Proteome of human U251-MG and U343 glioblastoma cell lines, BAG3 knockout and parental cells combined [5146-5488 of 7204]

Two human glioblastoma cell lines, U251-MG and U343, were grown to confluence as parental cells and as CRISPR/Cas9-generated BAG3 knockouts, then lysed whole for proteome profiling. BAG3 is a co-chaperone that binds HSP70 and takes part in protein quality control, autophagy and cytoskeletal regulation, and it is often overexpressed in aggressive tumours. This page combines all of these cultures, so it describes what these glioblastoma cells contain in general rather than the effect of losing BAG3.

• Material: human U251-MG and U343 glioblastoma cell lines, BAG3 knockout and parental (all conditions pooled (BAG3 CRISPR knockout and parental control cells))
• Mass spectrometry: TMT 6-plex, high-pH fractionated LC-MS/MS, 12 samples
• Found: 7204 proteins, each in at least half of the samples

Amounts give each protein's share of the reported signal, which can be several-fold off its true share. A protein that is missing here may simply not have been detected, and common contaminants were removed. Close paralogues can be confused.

• ZNHIT3, Zinc finger HIT domain-containing protein 3: 21 ppm
• DNAH5, Dynein axonemal heavy chain 5: 21 ppm
• IGFBP5, Insulin-like growth factor-binding protein 5: 21 ppm
• RIOK1, Serine/threonine-protein kinase RIO1: 21 ppm
• HAUS4, HAUS augmin-like complex subunit 4: 21 ppm
• MINDY3, Ubiquitin carboxyl-terminal hydrolase MINDY-3: 21 ppm
• KIF16B, Kinesin-like protein KIF16B: 21 ppm
• CDC7, Cell division cycle 7-related protein kinase: 21 ppm
• LAMA1, Laminin subunit alpha-1: 21 ppm, found in 6 of 12
• PISD, Phosphatidylserine decarboxylase proenzyme, mitochondrial: 21 ppm
• FBXO5, F-box only protein 5: 21 ppm, found in 6 of 12
• CNNM3, Metal transporter CNNM3: 21 ppm
• PHLDA3, Pleckstrin homology-like domain family A member 3: 21 ppm, found in 6 of 12
• RAMAC, RNA guanine-N7 methyltransferase activating subunit: 21 ppm
• SMC1B, Structural maintenance of chromosomes protein 1B: 21 ppm
• CCDC59, Thyroid transcription factor 1-associated protein 26: 21 ppm
• NHEJ1, Non-homologous end-joining factor 1: 21 ppm
• NANP, N-acylneuraminate-9-phosphatase: 21 ppm
• ADGRL3, Adhesion G protein-coupled receptor L3: 21 ppm
• TRAPPC6B, Trafficking protein particle complex subunit 6B: 21 ppm
• CDIPT, CDP-diacylglycerol--inositol 3-phosphatidyltransferase: 21 ppm
• LMBRD2, G-protein coupled receptor-associated protein LMBRD2: 21 ppm
• OCLN, Occludin: 21 ppm, found in 6 of 12
• TMEM9, Proton-transporting V-type ATPase complex assembly regulator TMEM9: 21 ppm
• PDLIM3, PDZ and LIM domain protein 3: 21 ppm, found in 6 of 12
• PCBP4, Poly(rC)-binding protein 4: 21 ppm
• RIPK2, Receptor-interacting serine/threonine-protein kinase 2: 21 ppm
• ERCC3, General transcription and DNA repair factor IIH helicase/translocase subunit XPB: 21 ppm
• ITPKB, Inositol-trisphosphate 3-kinase B: 21 ppm, found in 6 of 12
• SLC38A1, Sodium-coupled neutral amino acid symporter 1: 21 ppm, found in 6 of 12
• KDSR, 3-ketodihydrosphingosine reductase: 21 ppm
• PDXP, Chronophin: 21 ppm
• ATPAF2, ATP synthase mitochondrial F1 complex assembly factor 2: 21 ppm
• RBMX2, RNA-binding motif protein, X-linked 2: 21 ppm
• SURF1, Surfeit locus protein 1: 21 ppm
• RPUSD2, Pseudouridylate synthase RPUSD2: 21 ppm
• FOXO1, Forkhead box protein O1: 21 ppm, found in 6 of 12
• VPS72, Vacuolar protein sorting-associated protein 72 homolog: 21 ppm
• USP1, Ubiquitin carboxyl-terminal hydrolase 1: 21 ppm
• GPR158, Metabotropic glycine receptor: 21 ppm
• CCDC167, Coiled-coil domain-containing protein 167: 21 ppm
• CLEC16A, Protein CLEC16A: 21 ppm
• TMCO3, Transmembrane and coiled-coil domain-containing protein 3: 21 ppm
• CYRIA, CYFIP-related Rac1 interactor A: 21 ppm, found in 6 of 12
• GEMIN2, Gem-associated protein 2: 21 ppm
• POLG, DNA polymerase subunit gamma-1: 21 ppm
• COQ5, 2-methoxy-6-polyprenyl-1,4-benzoquinol methylase, mitochondrial: 21 ppm, found in 6 of 12
• TIMM8B, Mitochondrial import inner membrane translocase subunit Tim8 B: 20 ppm
• LPIN1, Phosphatidate phosphatase LPIN1: 20 ppm
• LRRC1, Leucine-rich repeat-containing protein 1: 20 ppm
• TRAM2, Translocating chain-associated membrane protein 2: 20 ppm
• NUDT4, Diphosphoinositol polyphosphate phosphohydrolase 2: 20 ppm
• LPCAT3, Lysophospholipid acyltransferase 5: 20 ppm
• KIAA1143, Uncharacterized protein KIAA1143: 20 ppm
• GTPBP8, GTP-binding protein 8: 20 ppm
• MUC19, Mucin-19: 20 ppm
• MVB12A, Multivesicular body subunit 12A: 20 ppm
• RLIM, E3 ubiquitin-protein ligase RLIM: 20 ppm
• LRCH2, Leucine-rich repeat and calponin homology domain-containing protein 2: 20 ppm, found in 6 of 12
• PHF19, PHD finger protein 19: 20 ppm
• MTIF3, Translation initiation factor IF-3, mitochondrial: 20 ppm, found in 6 of 12
• DPH1, 2-(3-amino-3-carboxypropyl)histidine synthase subunit 1: 20 ppm, found in 6 of 12
• USP3, Ubiquitin carboxyl-terminal hydrolase 3: 20 ppm
• SRGAP1, SLIT-ROBO Rho GTPase-activating protein 1: 20 ppm, found in 6 of 12
• CCPG1, Cell cycle progression protein 1: 20 ppm
• ATXN3, Ataxin-3: 20 ppm
• ARPP19, cAMP-regulated phosphoprotein 19: 20 ppm
• VMA12, Vacuolar ATPase assembly protein VMA12: 20 ppm
• SYDE1, Rho GTPase-activating protein SYDE1: 20 ppm, found in 6 of 12
• MGRN1, E3 ubiquitin-protein ligase MGRN1: 20 ppm
• TTL, Tubulin--tyrosine ligase: 20 ppm
• RAB39B, Ras-related protein Rab-39B: 20 ppm
• TASOR2, Protein TASOR 2: 20 ppm
• BRSK2, Serine/threonine-protein kinase BRSK2: 20 ppm, found in 6 of 12
• MARS2, Methionine--tRNA ligase, mitochondrial: 20 ppm
• RANBP9, Ran-binding protein 9: 20 ppm
• LIX1L, LIX1-like protein: 20 ppm
• ALPK2, Alpha-protein kinase 2: 20 ppm
• PIAS3, E3 SUMO-protein ligase PIAS3: 20 ppm
• ARMH3, Armadillo-like helical domain-containing protein 3: 20 ppm
• SEPTIN6, Septin-6: 20 ppm
• TLE5, TLE family member 5: 20 ppm
• PTP4A2, Protein tyrosine phosphatase type IVA 2: 20 ppm
• FBXO11, F-box only protein 11: 20 ppm
• R3HCC1, R3H and coiled-coil domain-containing protein 1: 20 ppm, found in 6 of 12
• FOSL1, Fos-related antigen 1: 20 ppm, found in 6 of 12
• MRPL35, Large ribosomal subunit protein bL35m: 20 ppm
• MEF2D, Myocyte-specific enhancer factor 2D: 20 ppm, found in 6 of 12
• FSAF1, 40S small subunit processome assembly factor 1: 20 ppm
• METTL1, tRNA (guanine-N(7)-)-methyltransferase: 20 ppm
• ZCCHC17, Zinc finger CCHC domain-containing protein 17: 20 ppm
• NEIL2, Endonuclease 8-like 2: 20 ppm, found in 6 of 12
• GPN2, GPN-loop GTPase 2: 20 ppm
• TMEM160, Transmembrane protein 160: 20 ppm
• RIPOR2, Rho family-interacting cell polarization regulator 2: 20 ppm, found in 6 of 12
• IFT22, Intraflagellar transport protein 22 homolog: 20 ppm
• TOPBP1, DNA topoisomerase 2-binding protein 1: 20 ppm
• TSC1, Hamartin: 20 ppm
• TDRKH, Tudor and KH domain-containing protein: 20 ppm
• CNOT6/CNOT6L, CCR4-NOT transcription complex subunit 6: 20 ppm
• DHRS13, Dehydrogenase/reductase SDR family member 13: 20 ppm
• RALBP1, RalA-binding protein 1: 20 ppm
• P4HTM, Transmembrane prolyl 4-hydroxylase: 20 ppm
• KDM5C, Lysine-specific demethylase 5C: 20 ppm
• VPS37B, Vacuolar protein sorting-associated protein 37B: 20 ppm
• ARSB, Arylsulfatase B: 20 ppm
• AKAP10, A-kinase anchor protein 10, mitochondrial: 20 ppm
• MGAT2, Alpha-1,6-mannosyl-glycoprotein 2-beta-N-acetylglucosaminyltransferase: 20 ppm
• ZNF106, Zinc finger protein 106: 20 ppm
• HSPG2, Basement membrane-specific heparan sulfate proteoglycan core protein: 20 ppm
• KANSL3, KAT8 regulatory NSL complex subunit 3: 20 ppm
• CDC42EP3, Cdc42 effector protein 3: 20 ppm
• TM7SF2, Delta(14)-sterol reductase TM7SF2: 19 ppm, found in 6 of 12
• SOX13, Transcription factor SOX-13: 19 ppm
• C2orf69, Mitochondrial protein C2orf69: 19 ppm
• DSN1, Kinetochore-associated protein DSN1 homolog: 19 ppm
• TADA1, Transcriptional adapter 1: 19 ppm
• CKS2, Cyclin-dependent kinases regulatory subunit 2: 19 ppm
• BORCS6, BLOC-1-related complex subunit 6: 19 ppm
• PHACTR4, Phosphatase and actin regulator 4: 19 ppm
• KEAP1, Kelch-like ECH-associated protein 1: 19 ppm
• STK38L, Serine/threonine-protein kinase 38-like: 19 ppm, found in 6 of 12
• RGS12, Regulator of G-protein signaling 12: 19 ppm, found in 6 of 12
• ANKRD13A, Ankyrin repeat domain-containing protein 13A: 19 ppm
• ALDH1L2/ALDH1L1, Mitochondrial 10-formyltetrahydrofolate dehydrogenase: 19 ppm, found in 6 of 12
• SIK3, Serine/threonine-protein kinase SIK3: 19 ppm
• KDM3A, Lysine-specific demethylase 3A: 19 ppm
• MSMO1, Methylsterol monooxygenase 1: 19 ppm, found in 6 of 12
• SPG21, Maspardin: 19 ppm
• NMNAT3, Nicotinamide/nicotinic acid mononucleotide adenylyltransferase 3: 19 ppm, found in 6 of 12
• RYBP, RING1 and YY1-binding protein: 19 ppm
• STING1, Stimulator of interferon genes protein: 19 ppm
• RAB9A, Ras-related protein Rab-9A: 19 ppm
• PCDHGC3, Protocadherin gamma-C3: 19 ppm
• RNF14, E3 ubiquitin-protein ligase RNF14: 19 ppm
• NSMAF, Protein FAN: 19 ppm
• SOX21, Transcription factor SOX-21: 19 ppm
• NACC2, Nucleus accumbens-associated protein 2: 19 ppm
• TTC14, Tetratricopeptide repeat protein 14: 19 ppm, found in 6 of 12
• DNAJC16, DnaJ homolog subfamily C member 16: 19 ppm
• IFT81, Intraflagellar transport protein 81 homolog: 19 ppm
• SLC1A4, Neutral amino acid transporter A: 19 ppm
• SLC39A7, Zinc transporter SLC39A7: 19 ppm
• NUMB, Protein numb homolog: 19 ppm
• PDZD8, PDZ domain-containing protein 8: 19 ppm
• SESTD1, SEC14 domain and spectrin repeat-containing protein 1: 19 ppm
• ELOF1, Transcription elongation factor 1 homolog: 19 ppm
• PUDP, Pseudouridine-5'-phosphatase: 19 ppm, found in 8 of 12
• ANKIB1, Ankyrin repeat and IBR domain-containing protein 1: 19 ppm
• SALL1, Sal-like protein 1: 19 ppm
• RRP7A, Ribosomal RNA-processing protein 7 homolog A: 19 ppm
• POLE4, DNA polymerase epsilon subunit 4: 19 ppm
• TRAPPC11, Trafficking protein particle complex subunit 11: 19 ppm
• NADSYN1, Glutamine-dependent NAD(+) synthetase: 19 ppm
• SBF1, Myotubularin-related protein 5: 19 ppm
• ARFGEF2, Brefeldin A-inhibited guanine nucleotide-exchange protein 2: 19 ppm
• MTHFSD, Methenyltetrahydrofolate synthase domain-containing protein: 19 ppm
• SLC30A5, Proton-coupled zinc antiporter SLC30A5: 19 ppm
• UQCC1, Ubiquinol-cytochrome c reductase complex assembly factor 1: 19 ppm
• MACO1, Macoilin: 19 ppm
• CHRAC1, Chromatin accessibility complex protein 1: 19 ppm
• CENPU, Centromere protein U: 19 ppm
• ANKRD27, Ankyrin repeat domain-containing protein 27: 19 ppm
• CBX4, E3 SUMO-protein ligase CBX4: 19 ppm
• ADGRE5, Adhesion G protein-coupled receptor E5: 19 ppm
• MOB3A, MOB kinase activator 3A: 19 ppm
• ZSCAN18, Zinc finger and SCAN domain-containing protein 18: 19 ppm, found in 6 of 12
• LDOC1, Protein LDOC1: 19 ppm, found in 6 of 12
• RUNX2, Runt-related transcription factor 2: 19 ppm
• COL18A1, Collagen alpha-1(XVIII) chain: 19 ppm, found in 6 of 12
• EBAG9, Receptor-binding cancer antigen expressed on SiSo cells: 19 ppm
• GORAB, RAB6-interacting golgin: 19 ppm, found in 6 of 12
• NDUFV3, NADH dehydrogenase [ubiquinone] flavoprotein 3, mitochondrial: 19 ppm
• GBP5, Guanylate-binding protein 5: 19 ppm, found in 6 of 12
• CENPH, Centromere protein H: 19 ppm
• PPHLN1, Periphilin-1: 19 ppm, found in 6 of 12
• CIC, Protein capicua homolog: 19 ppm
• LZTR1, Leucine-zipper-like transcriptional regulator 1: 19 ppm
• CMTM3, CKLF-like MARVEL transmembrane domain-containing protein 3: 19 ppm, found in 6 of 12
• MACROD1, ADP-ribose glycohydrolase MACROD1: 19 ppm
• TDRD7, Tudor domain-containing protein 7: 19 ppm
• VPS26C, Vacuolar protein sorting-associated protein 26C: 19 ppm
• BAG4, BAG family molecular chaperone regulator 4: 19 ppm
• JAK1, Tyrosine-protein kinase JAK1: 19 ppm, found in 6 of 12
• F11R, Junctional adhesion molecule A: 19 ppm
• BCHE, Cholinesterase: 18 ppm, found in 6 of 12
• RAB27B, Ras-related protein Rab-27B: 18 ppm
• TRAPPC2L, Trafficking protein particle complex subunit 2-like protein: 18 ppm
• TMEM263, Transmembrane protein 263: 18 ppm
• TPRKB, EKC/KEOPS complex subunit TPRKB: 18 ppm
• NFKBIA, NF-kappa-B inhibitor alpha: 18 ppm
• GALNS, N-acetylgalactosamine-6-sulfatase: 18 ppm
• SUPT7L, STAGA complex 65 subunit gamma: 18 ppm, found in 6 of 12
• CETN3, Centrin-3: 18 ppm
• PHF8, Histone lysine demethylase PHF8: 18 ppm
• GPRASP2, G-protein coupled receptor-associated sorting protein 2: 18 ppm
• ARL2BP, ADP-ribosylation factor-like protein 2-binding protein: 18 ppm
• CENPP, Centromere protein P: 18 ppm
• PAXIP1, PAX-interacting protein 1: 18 ppm
• INTS15, Integrator complex subunit 15: 18 ppm
• PLEKHG4B, Pleckstrin homology domain-containing family G member 4B: 18 ppm
• YEATS4, YEATS domain-containing protein 4: 18 ppm
• CDC37L1, Hsp90 co-chaperone Cdc37-like 1: 18 ppm
• DSCC1, Sister chromatid cohesion protein DCC1: 18 ppm
• PLD2, Phospholipase D2: 18 ppm
• CNPY4, Protein canopy homolog 4: 18 ppm
• TPRN, Taperin: 18 ppm, found in 6 of 12
• ERCC1, DNA excision repair protein ERCC-1: 18 ppm
• FBLL1, RNA 2'-O-methyltransferase FBLL1: 18 ppm
• MAX, Protein max: 18 ppm
• WDR45B, WD repeat domain phosphoinositide-interacting protein 3: 18 ppm, found in 6 of 12
• CDK16, Cyclin-dependent kinase 16: 18 ppm
• YIPF5, Protein YIPF5: 18 ppm
• DGCR8, Microprocessor complex subunit DGCR8: 18 ppm
• BBX, HMG box transcription factor BBX: 18 ppm
• SYVN1, E3 ubiquitin-protein ligase synoviolin: 18 ppm
• PLEKHG2, Pleckstrin homology domain-containing family G member 2: 18 ppm, found in 6 of 12
• MIS12, Protein MIS12 homolog: 18 ppm
• PINX1, PIN2/TERF1-interacting telomerase inhibitor 1: 18 ppm
• IQSEC2, IQ motif and SEC7 domain-containing protein 2: 18 ppm
• KIAA2013, Uncharacterized protein KIAA2013: 18 ppm, found in 6 of 12
• GABPB1, GA-binding protein subunit beta-1: 18 ppm
• ARVCF, Splicing regulator ARVCF: 18 ppm
• LIN54, Protein lin-54 homolog: 18 ppm
• UBTD1, Ubiquitin domain-containing protein 1: 18 ppm, found in 6 of 12
• GATAD1, GATA zinc finger domain-containing protein 1: 18 ppm
• DCLK2, Serine/threonine-protein kinase DCLK2: 18 ppm
• AMFR, E3 ubiquitin-protein ligase AMFR: 18 ppm
• RPP38, Ribonuclease P protein subunit p38: 18 ppm
• SENP1, Sentrin-specific protease 1: 18 ppm
• TUBA1A, Tubulin alpha-1A chain: 18 ppm
• PIBF1, Progesterone-induced-blocking factor 1: 18 ppm
• DYNC2I1, Cytoplasmic dynein 2 intermediate chain 1: 18 ppm
• MRPL55, Large ribosomal subunit protein mL55: 18 ppm
• SLC38A3, Sodium-coupled neutral amino acid transporter 3: 18 ppm
• PTDSS1, Phosphatidylserine synthase 1: 18 ppm
• DHRS11, Dehydrogenase/reductase SDR family member 11: 18 ppm
• METTL5, rRNA N(6)-adenosine-methyltransferase METTL5: 18 ppm
• CELSR2, Cadherin EGF LAG seven-pass G-type receptor 2: 18 ppm
• GTF2H3, General transcription factor IIH subunit 3: 18 ppm
• SIRPA, Tyrosine-protein phosphatase non-receptor type substrate 1: 18 ppm
• DSP, Desmoplakin: 18 ppm
• LRIF1, Ligand-dependent nuclear receptor-interacting factor 1: 18 ppm
• MPV17, Mitochondrial inner membrane protein Mpv17: 18 ppm
• RABGAP1L, Rab GTPase-activating protein 1-like: 18 ppm
• PHC3, Polyhomeotic-like protein 3: 18 ppm
• SHPK, Sedoheptulokinase: 18 ppm
• MCM8, DNA helicase MCM8: 18 ppm, found in 6 of 12
• PSMC3IP, Homologous-pairing protein 2 homolog: 18 ppm
• MGA, MAX gene-associated protein: 18 ppm
• SMG9, Nonsense-mediated mRNA decay factor SMG9: 18 ppm
• SRC, Proto-oncogene tyrosine-protein kinase Src: 18 ppm, found in 6 of 12
• QPCTL, Glutaminyl-peptide cyclotransferase-like protein: 18 ppm
• KGD4, Alpha-ketoglutarate dehydrogenase component 4: 17 ppm
• CCNH, Cyclin-H: 17 ppm
• MOCS2, Molybdopterin synthase catalytic subunit: 17 ppm
• FAM20B, Glycosaminoglycan xylosylkinase: 17 ppm
• MRPL51, Large ribosomal subunit protein mL51: 17 ppm
• AP1S2, AP-1 complex subunit sigma-2: 17 ppm
• CAMK1, Calcium/calmodulin-dependent protein kinase type 1: 17 ppm
• TOP3A, DNA topoisomerase 3-alpha: 17 ppm
• RAD9A, Cell cycle checkpoint control protein RAD9A: 17 ppm
• SDC1, Syndecan-1: 17 ppm
• NABP2, SOSS complex subunit B1: 17 ppm
• FLYWCH1, FLYWCH-type zinc finger-containing protein 1: 17 ppm
• SMAD3, Mothers against decapentaplegic homolog 3: 17 ppm
• TMEM65, Transmembrane protein 65: 17 ppm, found in 6 of 12
• FKBPL, FK506-binding protein-like: 17 ppm
• MIEN1, Migration and invasion enhancer 1: 17 ppm
• ATG12, Ubiquitin-like protein ATG12: 17 ppm
• PXMP2, Peroxisomal membrane protein 2: 17 ppm
• CENPX, Centromere protein X: 17 ppm
• PLCH1, 1-phosphatidylinositol 4,5-bisphosphate phosphodiesterase eta-1: 17 ppm
• CNOT8, CCR4-NOT transcription complex subunit 8: 17 ppm
• YIPF6, Protein YIPF6: 17 ppm
• TTC17, Tetratricopeptide repeat protein 17: 17 ppm
• TMEM63B, Mechanosensitive cation channel TMEM63B: 17 ppm
• CRADD, Death domain-containing protein CRADD: 17 ppm
• USP33, Ubiquitin carboxyl-terminal hydrolase 33: 17 ppm
• FAM3A, Protein FAM3A: 17 ppm
• CXorf38, Uncharacterized protein CXorf38: 17 ppm
• ARHGAP21, Rho GTPase-activating protein 21: 17 ppm, found in 6 of 12
• BBOX1, Gamma-butyrobetaine dioxygenase: 17 ppm, found in 10 of 12
• INTS10, Integrator complex subunit 10: 17 ppm
• ANK3, Ankyrin-3: 17 ppm, found in 6 of 12
• RAB23, Ras-related protein Rab-23: 17 ppm
• RNF7, RING-box protein 2: 17 ppm
• DAB2IP, Disabled homolog 2-interacting protein: 17 ppm
• HLA-A, HLA class I histocompatibility antigen, A alpha chain: 17 ppm
• PWWP2A, PWWP domain-containing protein 2A: 17 ppm
• POP4, Ribonuclease P protein subunit p29: 17 ppm
• SGSH, N-sulphoglucosamine sulphohydrolase: 17 ppm
• OSBPL2, Oxysterol-binding protein-related protein 2: 17 ppm
• ATP5MF, ATP synthase F(0) complex subunit f, mitochondrial: 17 ppm
• RAP2B, Ras-related protein Rap-2b: 17 ppm
• KDM4A, Lysine-specific demethylase 4A: 17 ppm
• PRKAB2, 5'-AMP-activated protein kinase subunit beta-2: 17 ppm
• DPH6, Diphthine--ammonia ligase: 17 ppm, found in 6 of 12
• SNX13, Sorting nexin-13: 17 ppm, found in 6 of 12
• TANC2, Protein TANC2: 17 ppm, found in 6 of 12
• BBS7, BBSome complex member BBS7: 17 ppm, found in 6 of 12
• ATXN1L, Ataxin-1-like: 17 ppm
• POLR1F, DNA-directed RNA polymerase I subunit RPA43: 17 ppm
• WDR45, WD repeat domain phosphoinositide-interacting protein 4: 17 ppm, found in 6 of 12
• IQSEC1, IQ motif and SEC7 domain-containing protein 1: 17 ppm
• OPA3, Optic atrophy 3 protein: 17 ppm
• CDK2AP1, Cyclin-dependent kinase 2-associated protein 1: 17 ppm
• DLGAP4, Disks large-associated protein 4: 17 ppm
• DNMT3A, DNA (cytosine-5)-methyltransferase 3A: 17 ppm
• MIEF1, Mitochondrial dynamics protein MIEF1: 17 ppm
• ITCH, E3 ubiquitin-protein ligase Itchy homolog: 17 ppm
• GTF2A1, Transcription initiation factor IIA subunit 1: 17 ppm
• TRAF6, TNF receptor-associated factor 6: 17 ppm
• USP25, Ubiquitin carboxyl-terminal hydrolase 25: 17 ppm
• TRAPPC1, Trafficking protein particle complex subunit 1: 17 ppm
• PARS2, Probable proline--tRNA ligase, mitochondrial: 17 ppm
• DERPC, Decreased expression in renal and prostate cancer protein: 17 ppm
• SLC23A2, Solute carrier family 23 member 2: 17 ppm
• ALKBH4, Alpha-ketoglutarate-dependent dioxygenase alkB homolog 4: 17 ppm
• RTTN, Rotatin: 17 ppm
• BNIP3L, BCL2/adenovirus E1B 19 kDa protein-interacting protein 3-like: 17 ppm
• ZSWIM8, Zinc finger SWIM domain-containing protein 8: 17 ppm
• WDR47, WD repeat-containing protein 47: 17 ppm, found in 6 of 12
• PCDH19, Protocadherin-19: 17 ppm
• RGL2, Ral guanine nucleotide dissociation stimulator-like 2: 17 ppm
• APOBEC3F, DNA dC->dU-editing enzyme APOBEC-3F: 17 ppm, found in 6 of 12
• NDUFAF5, Arginine-hydroxylase NDUFAF5, mitochondrial: 17 ppm, found in 6 of 12
• SELENON, Selenoprotein N: 17 ppm
• FAM107A, Actin-associated protein FAM107A: 17 ppm, found in 6 of 12
• STX8, Syntaxin-8: 17 ppm
• NUBPL, Iron-sulfur cluster transfer protein NUBPL: 16 ppm
• PIGU, GPI-anchor transamidase component PIGU: 16 ppm
• FRA10AC1, Protein FRA10AC1: 16 ppm, found in 6 of 12
• BET1L, BET1-like protein: 16 ppm
• RELL1, RELT-like protein 1: 16 ppm
• VHL, von Hippel-Lindau disease tumor suppressor: 16 ppm
• CLN3, Battenin: 16 ppm
• MRPL33, Large ribosomal subunit protein bL33m: 16 ppm
• TCEAL7, Transcription elongation factor A protein-like 7: 16 ppm, found in 6 of 12
• PNPLA8, Calcium-independent phospholipase A2-gamma: 16 ppm
• CUSTOS, Protein CUSTOS: 16 ppm, found in 6 of 12
• MGST2, Microsomal glutathione S-transferase 2: 16 ppm
• STXBP6, Syntaxin-binding protein 6: 16 ppm, found in 6 of 12